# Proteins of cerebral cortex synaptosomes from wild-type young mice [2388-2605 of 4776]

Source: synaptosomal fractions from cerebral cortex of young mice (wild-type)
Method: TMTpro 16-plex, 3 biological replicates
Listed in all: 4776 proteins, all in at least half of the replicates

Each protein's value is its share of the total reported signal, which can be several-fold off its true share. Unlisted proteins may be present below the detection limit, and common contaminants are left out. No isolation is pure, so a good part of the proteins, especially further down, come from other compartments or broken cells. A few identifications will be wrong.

2388. Mctp1 (Multiple C2 and transmembrane domain-containing protein 1) [E9PV86]	62 ppm, known location: cytoplasmic vesicle and secretory vesicle
2389. Pnp (Purine nucleoside phosphorylase) [P23492]	62 ppm, known location: cytoplasm
2390. Gtf2i (General transcription factor II-I) [Q9ESZ8]	62 ppm, known location: cytoplasm and nucleus
2391. Stk32c (Serine/threonine-protein kinase 32C) [Q8QZV4]	62 ppm
2392. Uvrag (UV radiation resistance-associated protein) [Q8K245]	62 ppm, known location: late endosome and lysosome
2393. Dgkd (Diacylglycerol kinase delta) [E9PUQ8]	62 ppm, known location: cell membrane and membrane
2394. Ndufaf7 (Protein arginine methyltransferase NDUFAF7, mitochondrial) [Q9CWG8]	62 ppm, known location: mitochondrion
2395. Tpp1 (Tripeptidyl-peptidase 1) [O89023]	62 ppm, known location: lysosome and melanosome
2396. Syvn1 (E3 ubiquitin-protein ligase synoviolin) [Q9DBY1]	62 ppm, known location: endoplasmic reticulum
2397. Itch (E3 ubiquitin-protein ligase Itchy) [Q8C863]	62 ppm, known location: cell membrane and cytoplasm
2398. Ankib1 (Ankyrin repeat and IBR domain-containing protein 1) [Q6ZPS6]	62 ppm
2399. Slc25a51 (Mitochondrial nicotinamide adenine dinucleotide transporter SLC25A51) [Q5HZI9]	62 ppm, known location: mitochondrion
2400. Bcat2 (Branched-chain-amino-acid aminotransferase, mitochondrial) [O35855]	61 ppm, known location: mitochondrion
2401. Seh1l (Nucleoporin SEH1) [Q8R2U0]	61 ppm, known location: chromosome and centromere
2402. Tpd52l2 (Tumor protein D54) [Q9CYZ2]	61 ppm
2403. Arfip2 (Arfaptin-2) [Q8K221]	61 ppm, known location: Golgi
2404. Adsl (Adenylosuccinate lyase) [P54822]	61 ppm
2405. Lzts1 (Leucine zipper putative tumor suppressor 1) [P60853]	61 ppm, known location: cytoplasm and cell membrane
2406. Kifbp (KIF-binding protein) [Q6ZPU9]	61 ppm, known location: cytoplasm and cytoskeleton
2407. Dnajb2 (DnaJ homolog subfamily B member 2) [Q9QYI5]	61 ppm, known location: cytoplasm and nucleus
2408. Vwa5a (von Willebrand factor A domain-containing protein 5A) [Q99KC8]	61 ppm
2409. Tpd52 (Tumor protein D52) [Q62393]	61 ppm
2410. Katnal1 (Katanin p60 ATPase-containing subunit A-like 1) [Q8K0T4]	61 ppm, known location: cytoplasm and cytoskeleton
2411. Surf1 (Surfeit locus protein 1) [P09925]	61 ppm, known location: mitochondrion
2412. Megf9 (Multiple epidermal growth factor-like domains protein 9) [Q8BH27]	61 ppm, known location: membrane
2413. Elob (Elongin-B) [P62869]	61 ppm, known location: nucleus
2414. Rab15 (Ras-related protein Rab-15) [Q8K386]	61 ppm, known location: cell membrane
2415. Ssbp1 (Single-stranded DNA-binding protein, mitochondrial) [Q9CYR0]	61 ppm, known location: mitochondrion
2416. Pikfyve (1-phosphatidylinositol 3-phosphate 5-kinase) [Q9Z1T6]	61 ppm, known location: endosome membrane and early endosome membrane
2417. Serpinh1 (Serpin H1) [P19324]	61 ppm, known location: endoplasmic reticulum
2418. Kif3c (Kinesin-like protein KIF3C) [O35066]	60 ppm, known location: cytoplasm and cytoskeleton
2419. Rab11fip5 (Rab11 family-interacting protein 5) [Q8R361]	60 ppm, known location: cytoplasm and recycling endosome membrane
2420. Myadm (Myeloid-associated differentiation marker) [O35682]	60 ppm, known location: membrane
2421. Cryzl1 (Quinone oxidoreductase-like protein 1) [Q921W4]	60 ppm, known location: early endosome
2422. Rbm14 (RNA-binding protein 14) [Q8C2Q3]	60 ppm, known location: nucleus and nucleolus
2423. Cacng2 (Voltage-dependent calcium channel gamma-2 subunit) [O88602]	60 ppm, known location: membrane and synapse
2424. Vti1b (Vesicle transport through interaction with t-SNAREs homolog 1B) [O88384]	60 ppm, known location: early endosome membrane and late endosome membrane
2425. Cox6a1 (Cytochrome c oxidase subunit 6A1, mitochondrial) [P43024]	60 ppm, known location: mitochondrion
2426. Prkag2/Prkag1 (5'-AMP-activated protein kinase subunit gamma-2) [Q91WG5]	60 ppm
2427. Spta1 (Spectrin alpha chain, erythrocytic 1) [P08032]	60 ppm, known location: cytoplasm and cytoskeleton
2428. Kiaa0319l (Dyslexia-associated protein KIAA0319-like protein) [Q8K135]	60 ppm, known location: cytoplasmic granule membrane and Golgi
2429. Iap (IgE-binding protein) [P03975]	60 ppm
2430. Pepd (Xaa-Pro dipeptidase) [Q11136]	60 ppm
2431. Ubap2l (Ubiquitin-associated protein 2-like) [Q80X50]	60 ppm, known location: nucleus and chromosome
2432. Nmt1 (Glycylpeptide N-tetradecanoyltransferase 1) [O70310]	60 ppm, known location: cytoplasm and cytosol
2433. Tbcd (Tubulin-specific chaperone D) [Q8BYA0]	60 ppm, known location: cell junction and tight junction
2434. Akap10 (A-kinase anchor protein 10, mitochondrial) [O88845]	60 ppm, known location: mitochondrion and membrane
2435. Gstk1 (Glutathione S-transferase kappa 1) [Q9DCM2]	60 ppm, known location: mitochondrion
2436. Zdhhc17 (Palmitoyltransferase ZDHHC17) [Q80TN5]	60 ppm, known location: Golgi and cytoplasmic vesicle membrane
2437. Dis3l2 (DIS3-like exonuclease 2) [Q8CI75]	60 ppm, known location: cytoplasm and p-body
2438. Rhog (Rho-related GTP-binding protein RhoG) [P84096]	60 ppm, known location: cell membrane
2439. Purg (Purine-rich element-binding protein gamma) [Q8R4E6]	60 ppm, known location: nucleus
2440. Eipr1 (EARP and GARP complex-interacting protein 1) [Q8K0G5]	60 ppm, known location: Golgi
2441. Rgs7bp (Regulator of G-protein signaling 7-binding protein) [Q8BQP9]	59 ppm, known location: nucleus and cytoplasm
2442. Eif3g (Eukaryotic translation initiation factor 3 subunit G) [Q9Z1D1]	59 ppm, known location: cytoplasm and nucleus
2443. Uba5 (Ubiquitin-like modifier-activating enzyme 5) [Q8VE47]	59 ppm, known location: cytoplasm and nucleus
2444. Pigs (GPI-anchor transamidase component PIGS) [Q6PD26]	59 ppm, known location: endoplasmic reticulum
2445. Padi2 (Protein-arginine deiminase type-2) [Q08642]	59 ppm, known location: cytoplasm
2446. Atg3 (Ubiquitin-like-conjugating enzyme ATG3) [Q9CPX6]	59 ppm, known location: cytoplasm
2447. Septin10/Septin8 (Septin-10) [Q8C650]	59 ppm, known location: cytoplasm and cytoskeleton
2448. Plcl1 (Inactive phospholipase C-like protein 1) [Q3USB7]	59 ppm, known location: cytoplasm
2449. Efr3a (Protein EFR3 homolog A) [Q8BG67]	59 ppm, known location: cell membrane and cytoplasm
2450. Matk (Megakaryocyte-associated tyrosine-protein kinase) [P41242]	59 ppm, known location: cytoplasm and membrane
2451. Sec11a (Signal peptidase complex catalytic subunit SEC11A) [Q9R0P6]	59 ppm, known location: endoplasmic reticulum
2452. Phkb (Phosphorylase b kinase regulatory subunit beta) [Q7TSH2]	59 ppm, known location: cell membrane
2453. Pgs1 (CDP-diacylglycerol--glycerol-3-phosphate 3-phosphatidyltransferase, mitochondrial) [Q8BHF7]	59 ppm, known location: mitochondrion
2454. Cyp2s1 (Cytochrome P450 2S1) [Q9DBX6]	59 ppm, known location: endoplasmic reticulum and microsome membrane
2455. Pgrmc2 (Membrane-associated progesterone receptor component 2) [Q80UU9]	59 ppm, known location: membrane and nucleus
2456. Ptprj (Receptor-type tyrosine-protein phosphatase eta) [Q64455]	59 ppm, known location: cell membrane and cell projection
2457. Use1 (Vesicle transport protein USE1) [Q9CQ56]	58 ppm, known location: endoplasmic reticulum
2458. Fam185a (Protein FAM185A) [Q7TPD2]	58 ppm
2459. Ptgr3 (Prostaglandin reductase-3) [Q8BGC4]	58 ppm, known location: peroxisome
2460. Tbrg4 (FAST kinase domain-containing protein 4) [Q91YM4]	58 ppm, known location: mitochondrion
2461. Tnpo2 (Transportin-2) [Q99LG2]	58 ppm, known location: cytoplasm and nucleus
2462. Pafah1b2 (Platelet-activating factor acetylhydrolase IB subunit alpha2) [Q61206]	58 ppm, known location: cytoplasm
2463. Pomgnt2 (Protein O-linked-mannose beta-1,4-N-acetylglucosaminyltransferase 2) [Q8BW41]	58 ppm, known location: endoplasmic reticulum
2464. Aip (AH receptor-interacting protein) [O08915]	58 ppm, known location: cytoplasm
2465. Cryzl2 (Quinone oxidoreductase-like protein 2) [Q3UNZ8]	58 ppm
2466. Tomm40l (Mitochondrial import receptor subunit TOM40B) [Q9CZR3]	58 ppm, known location: mitochondrion
2467. Mrps9 (Small ribosomal subunit protein uS9m) [Q9D7N3]	58 ppm, known location: mitochondrion
2468. Ric8a (Chaperone Ric-8A) [Q3TIR3]	58 ppm, known location: cytoplasm and cell cortex
2469. Paip1 (Polyadenylate-binding protein-interacting protein 1) [Q8VE62]	58 ppm, known location: cytoplasm
2470. Pgm3 (Phosphoacetylglucosamine mutase) [Q9CYR6]	58 ppm
2471. Slc39a6 (Zinc transporter ZIP6) [Q8C145]	58 ppm, known location: cell membrane and cell projection
2472. Sez6l (Seizure 6-like protein) [Q6P1D5]	58 ppm, known location: cell membrane and endoplasmic reticulum
2473. Tmem38a (Trimeric intracellular cation channel type A) [Q3TMP8]	58 ppm, known location: sarcoplasmic reticulum membrane and nucleus
2474. Elfn1 (Protein ELFN1) [Q8C8T7]	58 ppm, known location: membrane and cell projection
2475. Serinc1 (Serine incorporator 1) [Q9QZI8]	58 ppm, known location: endoplasmic reticulum
2476. Rtn4rl2 (Reticulon-4 receptor-like 2) [Q7M6Z0]	58 ppm, known location: cell membrane and membrane raft
2477. Rab9b (Ras-related protein Rab-9B) [Q8BHH2]	58 ppm, known location: cell membrane and cytoplasmic vesicle
2478. Hdgf (Hepatoma-derived growth factor) [P51859]	58 ppm, known location: nucleus and cytoplasm
2479. Dock1 (Dedicator of cytokinesis protein 1) [Q8BUR4]	57 ppm, known location: cytoplasm and membrane
2480. Pycr1/Pycr2 (Pyrroline-5-carboxylate reductase 1, mitochondrial) [Q922W5]	57 ppm, known location: mitochondrion
2481. Txn (Thioredoxin) [P10639]	57 ppm, known location: nucleus and cytoplasm
2482. Scarb2 (Lysosome membrane protein 2) [O35114]	57 ppm, known location: lysosome
2483. Taok3 (Serine/threonine-protein kinase TAO3) [Q8BYC6]	57 ppm, known location: cytoplasm and cell membrane
2484. Prdx4 (Peroxiredoxin-4) [O08807]	57 ppm, known location: cytoplasm and endoplasmic reticulum
2485. Lztfl1 (Leucine zipper transcription factor-like protein 1) [Q9JHQ5]	57 ppm, known location: cytoplasm
2486. Vps4b/Vps4a (Vacuolar protein sorting-associated protein 4B) [P46467]	57 ppm, known location: late endosome membrane
2487. Lhpp (Phospholysine phosphohistidine inorganic pyrophosphate phosphatase) [Q9D7I5]	57 ppm, known location: cytoplasm and nucleus
2488. Kcna6 (Potassium voltage-gated channel subfamily A member 6) [Q61923]	57 ppm, known location: cell membrane
2489. Kpna3 (Importin subunit alpha-4) [O35344]	57 ppm, known location: cytoplasm and nucleus
2490. C1qa (Complement C1q subcomponent subunit A) [P98086]	57 ppm, known location: secreted and cell surface
2491. Map7d1 (MAP7 domain-containing protein 1) [A2AJI0]	57 ppm, known location: cytoplasm and cytoskeleton
2492. Cdip1 (Cell death-inducing p53-target protein 1) [Q9DB75]	57 ppm, known location: late endosome membrane and lysosome
2493. Apba1 (Amyloid-beta A4 precursor protein-binding family A member 1) [B2RUJ5]	57 ppm, known location: cytoplasm and perinuclear region
2494. Myrip (Rab effector MyRIP) [Q8K3I4]	57 ppm, known location: cytoplasm and perinuclear region
2495. Nova2 (RNA-binding protein Nova-2) [A0A1W2P872]	57 ppm, known location: nucleus
2496. Sparcl1 (SPARC-like protein 1) [P70663]	57 ppm, known location: secreted and extracellular space
2497. Atp8a2 (Phospholipid-transporting ATPase IB) [P98200]	57 ppm, known location: membrane and Golgi
2498. Ranbp6/Ipo5 (Ran-binding protein 6) [Q8BIV3]	57 ppm, known location: cytoplasm and nucleus
2499. Adss1 (Adenylosuccinate synthetase isozyme 1) [P28650]	57 ppm, known location: cytoplasm and membrane
2500. Ufsp2 (Ufm1-specific protease 2) [Q99K23]	57 ppm, known location: endoplasmic reticulum and cytoplasm
2501. Grik3 (Glutamate receptor ionotropic, kainate 3) [B1AS29]	57 ppm, known location: cell membrane and postsynaptic cell membrane
2502. Txnrd1 (Thioredoxin reductase 1, cytoplasmic) [Q9JMH6]	57 ppm, known location: cytoplasm
2503. Pcdhga4 (Protocadherin gamma-A4) [Q91XY4]	57 ppm, known location: cell membrane
2504. Mlycd (Malonyl-CoA decarboxylase, mitochondrial) [Q99J39]	57 ppm, known location: cytoplasm and mitochondrion
2505. Bicd1 (Protein bicaudal D homolog 1) [Q8BR07]	57 ppm, known location: Golgi
2506. Luzp1 (Leucine zipper protein 1) [Q8R4U7]	56 ppm, known location: cytoplasm and cytoskeleton
2507. Kcna2 (Potassium voltage-gated channel subfamily A member 2) [P63141]	56 ppm, known location: cell membrane and membrane
2508. Ewsr1 (RNA-binding protein EWS) [Q61545]	56 ppm, known location: nucleus and cytoplasm
2509. Gss (Glutathione synthetase) [P51855]	56 ppm
2510. Lrrc8b (Volume-regulated anion channel subunit LRRC8B) [Q5DU41]	56 ppm, known location: cell membrane and endoplasmic reticulum
2511. Usp4 (Ubiquitin carboxyl-terminal hydrolase 4) [P35123]	56 ppm, known location: cytoplasm and nucleus
2512. Bltp3b (Bridge-like lipid transfer protein family member 3B) [A2RSJ4]	56 ppm, known location: cytoplasm and cytosol
2513. Gpc4 (Glypican-4) [P51655]	56 ppm, known location: cell membrane and secreted
2514. Lxn (Latexin) [P70202]	56 ppm, known location: cytoplasm
2515. Cdh8 (Cadherin-8) [P97291]	56 ppm, known location: cell membrane
2516. Mpp1 (55 kDa erythrocyte membrane protein) [P70290]	56 ppm, known location: cell membrane and cell projection
2517. Tm9sf4 (Transmembrane 9 superfamily member 4) [Q8BH24]	56 ppm, known location: membrane and Golgi
2518. Dnaja4 (DnaJ homolog subfamily A member 4) [Q9JMC3]	56 ppm, known location: membrane
2519. Nectin3 (Nectin-3) [Q9JLB9]	56 ppm, known location: cell membrane and postsynaptic cell membrane
2520. Lclat1 (Lysocardiolipin acyltransferase 1) [Q3UN02]	55 ppm, known location: endoplasmic reticulum
2521. Mrpl44 (Large ribosomal subunit protein mL44) [Q9CY73]	55 ppm, known location: mitochondrion
2522. Mmgt1 (ER membrane protein complex subunit 5) [Q8K273]	55 ppm, known location: endoplasmic reticulum and Golgi
2523. Pex1 (Peroxisomal ATPase PEX1) [Q5BL07]	55 ppm, known location: cytoplasm and cytosol
2524. Unk/Bsn (RING finger protein unkempt homolog) [Q8BL48]	55 ppm, known location: cytoplasm
2525. Cox6b1 (Cytochrome c oxidase subunit 6B1) [P56391]	55 ppm, known location: mitochondrion
2526. Capns1 (Calpain small subunit 1) [O88456]	55 ppm, known location: cytoplasm and cell membrane
2527. Pick1 (PRKCA-binding protein) [Q62083]	55 ppm, known location: cytoplasm and perinuclear region
2528. Plin3 (Perilipin-3) [Q9DBG5]	55 ppm, known location: lipid droplet and endosome membrane
2529. Mri1 (Methylthioribose-1-phosphate isomerase) [Q9CQT1]	55 ppm, known location: cytoplasm and nucleus
2530. Kif21b/Kif21a (Kinesin-like protein KIF21B) [Q9QXL1]	55 ppm, known location: cytoplasm and cytoskeleton
2531. Adprh (ADP-ribosylhydrolase ARH1) [P54923]	55 ppm
2532. Pals1 (Protein PALS1) [Q9JLB2]	55 ppm, known location: Golgi and cell membrane
2533. Hnrnpul2 (Heterogeneous nuclear ribonucleoprotein U-like protein 2) [Q00PI9]	55 ppm, known location: nucleus
2534. Kdsr (3-ketodihydrosphingosine reductase) [Q6GV12]	55 ppm, known location: endoplasmic reticulum
2535. Trappc6b (Trafficking protein particle complex subunit 6B) [Q9D289]	55 ppm, known location: Golgi and endoplasmic reticulum
2536. RO60 (RNA-binding protein Ro60) [O08848]	55 ppm, known location: cytoplasm
2537. Cplx2/Cplx1 (Complexin-2) [P84086]	55 ppm, known location: cytoplasm and cytosol
2538. Dpp7 (Dipeptidyl peptidase 2) [Q9ET22]	55 ppm, known location: lysosome and cytoplasmic vesicle
2539. Elp1 (Elongator complex protein 1) [Q7TT37]	55 ppm, known location: cytoplasm and nucleus
2540. Syt17 (Synaptotagmin-17) [Q920M7]	55 ppm, known location: membrane
2541. Sms (Spermine synthase) [P97355]	55 ppm
2542. Mindy2 (Ubiquitin carboxyl-terminal hydrolase MINDY-2) [Q6PDI6]	55 ppm
2543. Pik3r1 (Phosphatidylinositol 3-kinase regulatory subunit alpha) [P26450]	55 ppm
2544. Slc39a12 (Zinc transporter ZIP12) [Q5FWH7]	55 ppm, known location: membrane
2545. Kifap3/Gspt1/Gspt2 (Kinesin-associated protein 3) [P70188]	55 ppm
2546. Lgals1 (Galectin-1) [P16045]	55 ppm, known location: secreted and extracellular space
2547. Selenbp1 (Methanethiol oxidase) [P17563]	55 ppm, known location: nucleus and cytoplasm
2548. Ttn/Dync1i1 (Titin) [A2ASS6]	55 ppm, known location: cytoplasm and nucleus
2549. Rab27b (Ras-related protein Rab-27B) [Q99P58]	54 ppm, known location: membrane and late endosome
2550. Abcb6 (ATP-binding cassette sub-family B member 6) [Q9DC29]	54 ppm, known location: cell membrane and mitochondrion
2551. Chmp1a (Charged multivesicular body protein 1a) [Q921W0]	54 ppm, known location: cytoplasm and endosome membrane
2552. Guk1 (Guanylate kinase) [Q64520]	54 ppm, known location: photoreceptor inner segment and cytoplasm
2553. Rwdd1 (RWD domain-containing protein 1) [Q9CQK7]	54 ppm
2554. Il1rap (Interleukin-1 receptor accessory protein) [Q61730]	54 ppm, known location: cell membrane and secreted
2555. Elapor2 (Endosome/lysosome-associated apoptosis and autophagy regulator family member 2) [Q3UZV7]	54 ppm, known location: cell membrane
2556. Abcb10 (ATP-binding cassette sub-family B member 10, mitochondrial) [Q9JI39]	54 ppm, known location: mitochondrion
2557. Eif3d (Eukaryotic translation initiation factor 3 subunit D) [O70194]	54 ppm, known location: cytoplasm
2558. Rasa3 (Ras GTPase-activating protein 3) [Q60790]	54 ppm
2559. Pacs2 (Phosphofurin acidic cluster sorting protein 2) [Q3V3Q7]	54 ppm, known location: endoplasmic reticulum and mitochondrion
2560. Acss2 (Acetyl-coenzyme A synthetase, cytoplasmic) [Q9QXG4]	54 ppm, known location: cytoplasm and cytosol
2561. Mtpap (Poly(A) RNA polymerase, mitochondrial) [Q9D0D3]	54 ppm, known location: cytoplasm and mitochondrion
2562. Atg9a (Autophagy-related protein 9A) [Q68FE2]	54 ppm, known location: preautophagosomal structure membrane and cytoplasmic vesicle
2563. Adam11 (Disintegrin and metalloproteinase domain-containing protein 11) [Q9R1V4]	53 ppm, known location: presynaptic cell membrane and perikaryon
2564. Nit2 (Omega-amidase NIT2) [Q9JHW2]	53 ppm, known location: cytoplasm
2565. Emc10 (ER membrane protein complex subunit 10) [Q3TAS6]	53 ppm, known location: secreted and endoplasmic reticulum
2566. Nsg2 (Neuronal vesicle trafficking-associated protein 2) [P47759]	53 ppm, known location: membrane and Golgi
2567. Strip2/Strip1 (Striatin-interacting proteins 2) [Q8C9H6]	53 ppm, known location: cytoplasm
2568. C1qtnf4 (Complement C1q tumor necrosis factor-related protein 4) [Q8R066]	53 ppm, known location: secreted
2569. Gprc5b (G-protein coupled receptor family C group 5 member B) [Q923Z0]	53 ppm, known location: cell membrane and cytoplasmic vesicle membrane
2570. Ica1 (Islet cell autoantigen 1) [P97411]	53 ppm, known location: cytoplasm and cytosol
2571. Nrbp1 (Nuclear receptor-binding protein) [Q99J45]	53 ppm, known location: cytoplasm and cell cortex
2572. Mapk9/Mapk10 (Mitogen-activated protein kinase 9) [Q9WTU6]	53 ppm, known location: cytoplasm and nucleus
2573. Plppr1 (Phospholipid phosphatase-related protein type 1) [Q8BFZ2]	53 ppm, known location: cell membrane and cell projection
2574. Ttc1 (Tetratricopeptide repeat protein 1) [Q91Z38]	53 ppm
2575. Faim (Fas apoptotic inhibitory molecule 1) [Q9WUD8]	53 ppm, known location: cytoplasm
2576. Galns (N-acetylgalactosamine-6-sulfatase) [Q571E4]	53 ppm, known location: lysosome
2577. Nutf2 (Nuclear transport factor 2) [P61971]	53 ppm, known location: cytoplasm and cytosol
2578. Eif4e (Eukaryotic translation initiation factor 4E) [P63073]	53 ppm, known location: cytoplasm and p-body
2579. Clta (Clathrin light chain A) [O08585]	53 ppm, known location: cytoplasmic vesicle membrane and membrane
2580. Akt2 (RAC-beta serine/threonine-protein kinase) [Q60823]	53 ppm, known location: cytoplasm and nucleus
2581. Acad11 (Acyl-CoA dehydrogenase family member 11) [Q80XL6]	53 ppm, known location: peroxisome and mitochondrion
2582. Kcnq5 (Potassium voltage-gated channel subfamily KQT member 5) [Q9JK45]	53 ppm, known location: cell membrane
2583. Hecw1 (E3 ubiquitin-protein ligase HECW1) [Q8K4P8]	53 ppm, known location: cytoplasm
2584. Nmt2/Nmt1 (Glycylpeptide N-tetradecanoyltransferase 2) [O70311]	53 ppm, known location: cytoplasm and membrane
2585. Gabrb3 (Gamma-aminobutyric acid receptor subunit beta-3) [P63080]	53 ppm, known location: postsynaptic cell membrane and cell membrane
2586. Apex1 (DNA repair nuclease/redox regulator APEX1) [P28352]	52 ppm, known location: nucleus and nucleolus
2587. Hsd17b11 (Estradiol 17-beta-dehydrogenase 11) [Q9EQ06]	52 ppm, known location: endoplasmic reticulum and lipid droplet
2588. Pla2g7 (Platelet-activating factor acetylhydrolase) [Q60963]	52 ppm, known location: secreted and extracellular space
2589. Csnk1g1 (Casein kinase I isoform gamma-1) [Q8BTH8]	52 ppm, known location: cytoplasm
2590. Coa7 (Cytochrome c oxidase assembly factor 7) [Q921H9]	52 ppm, known location: mitochondrion
2591. Poglut1 (Protein O-glucosyltransferase 1) [Q8BYB9]	52 ppm, known location: endoplasmic reticulum
2592. Ccdc6 (Coiled-coil domain-containing protein 6) [D3YZP9]	52 ppm, known location: cytoplasm and cytoskeleton
2593. Lamp1 (Lysosome-associated membrane glycoprotein 1) [P11438]	52 ppm, known location: lysosome and endosome membrane
2594. Tsc22d1 (TSC22 domain family protein 1) [P62500]	52 ppm, known location: cytoplasm and nucleus
2595. Sepsecs (O-phosphoseryl-tRNA(Sec) selenium transferase) [Q6P6M7]	52 ppm, known location: cytoplasm
2596. Als2 (Alsin) [Q920R0]	52 ppm
2597. F8a1 (40-kDa huntingtin-associated protein) [Q00558]	52 ppm, known location: cytoplasm and nucleus
2598. Fyn (Tyrosine-protein kinase Fyn) [P39688]	52 ppm, known location: cytoplasm and nucleus
2599. Ap3m1/Ap3m2 (AP-3 complex subunit mu-1) [Q9JKC8]	52 ppm, known location: Golgi and cytoplasmic vesicle membrane
2600. Cand2/Cand1 (Cullin-associated NEDD8-dissociated protein 2) [Q6ZQ73]	52 ppm, known location: nucleus
2601. Kcnj3 (G protein-activated inward rectifier potassium channel 1) [P63250]	52 ppm, known location: membrane
2602. Git2/Git1 (ARF GTPase-activating protein GIT2) [Q9JLQ2]	52 ppm
2603. Scamp4 (Secretory carrier-associated membrane protein 4) [Q9JKV5]	52 ppm, known location: membrane
2604. Amacr (Alpha-methylacyl-CoA racemase) [O09174]	52 ppm, known location: peroxisome and mitochondrion
2605. Tex2 (Testis-expressed protein 2) [Q6ZPJ0]	52 ppm, known location: endoplasmic reticulum and nucleus